# Rgs17 (Regulator of G-protein signaling 17), Mus musculus [Q9QZB0]

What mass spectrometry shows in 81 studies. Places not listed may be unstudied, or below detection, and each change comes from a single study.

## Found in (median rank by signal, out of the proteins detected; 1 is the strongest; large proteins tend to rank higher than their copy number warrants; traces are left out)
- dentate gyrus: rank 1200 of 3800 (2 studies, 1000 to 1400)
- primary neurons: rank 2000 of 9200 (1 study)
- cerebral cortex: rank 2300 of 6800 (7 studies, 1100 to 5600)
- striatum: rank 2600 of 6500 (5 studies, 2200 to 5800)
- frontal cortex: rank 2600 of 5400 (2 studies, 2500 to 2600)
- brain: rank 2700 of 6000 (20 studies, middle half 2300 to 3100)
- hypothalamus: rank 3000 of 6700 (4 studies, 1900 to 4500)
- hippocampus: rank 2600 of 4900 (25 studies, middle half 2300 to 2900)
- prefrontal cortex: rank 2800 of 5600 (4 studies, 2500 to 2900)
- thalamus: rank 3600 of 8800 (1 study)
- cortex: rank 3100 of 5400 (2 studies, 2100 to 4100)
- embryonic fibroblasts: rank 3800 of 7900 (2 studies, 3500 to 4200)
- cerebellum: rank 3800 of 6700 (4 studies, 2200 to 4200)
- hippocampal neurons: rank 4100 of 7300 (2 studies, 3900 to 4300)
- cortical neurons: rank 3700 of 6000 (1 study)

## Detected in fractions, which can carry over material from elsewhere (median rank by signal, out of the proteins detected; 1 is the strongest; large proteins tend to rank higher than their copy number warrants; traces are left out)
- hippocampus, synaptosomes: rank 1600 of 6600 (2 studies, 1000 to 2100)
- cerebral cortex, synaptosomes: rank 1800 of 8100 (1 study)
- striatum, synaptosomes: rank 2000 of 7800 (1 study)

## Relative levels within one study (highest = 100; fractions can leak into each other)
- dorsal spinal cord 100
- frontal cortex 100, striatum 98, tectum 83, hippocampus 78, down to cerebellum 39

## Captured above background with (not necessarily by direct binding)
- anti-Gαo immunoprecipitate (GDP-treated lysate) vs control IgG immunoprecipitate — immunoprecipitates from adult mouse brain lysates — quantified only in Gαo GDP (n=3)
- anti-Gαo immunoprecipitate (GTPγS-treated lysate) vs control IgG immunoprecipitate — immunoprecipitates from adult mouse brain lysates — quantified only in Gαo GTPγS (n=3)
- PSD95 turboID vs cytosolic turboID — streptavidin pull-downs of biotinylated proteins from mouse cortical neurons — quantified only in PSD95 turboID (n=2)
- PSD95 intrabody-TurboID vs control TurboID, wild-type mice, 1 month — biotinylated proteins captured from hippocampal CA1 pyramidal neurons of mice — 2.4× (n=4)
- PSD95 intrabody-TurboID vs control TurboID, AppNL-G-F mice, 1 month — biotinylated proteins captured from hippocampal CA1 pyramidal neurons of mice — 2.4× (n=4)
- PSD95-TurboID in stratum oriens vs control TurboID — biotinylated proteins captured from hippocampal CA1 of mice — 2.6× (n=4)
- PSD95-TurboID in stratum radiatum vs control TurboID — biotinylated proteins captured from hippocampal CA1 of mice — 3× (n=4)
- Anxa1-Cre APEX2 pull-down vs Cre-negative control, Lrrk2 G2019S vehicle — streptavidin pull-downs of APEX2-biotinylated proteins from the substantia nigra pars compacta of adult mice with Anxa1-Cre-targeted dopamine neurons — quantified only in G2019S vehicle (n=3)

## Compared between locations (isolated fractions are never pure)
- brain capillary fraction vs whole brain lysate — Mus musculus — quantified only in whole brain (n=4)
- cerebellum vs frontal cortex — Mus musculus — 2.6× lower (n=8)
- dorsal spinal cord vs dorsal root ganglia — Mus musculus — quantified only in Spinal cord (n=6)

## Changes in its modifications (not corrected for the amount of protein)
- S55 phosphorylation (Q9QZB0): TrkC D240A;D242A knock-in vs wild type — cortex of 4-6 week-old mice — 2.1× lower (n=4)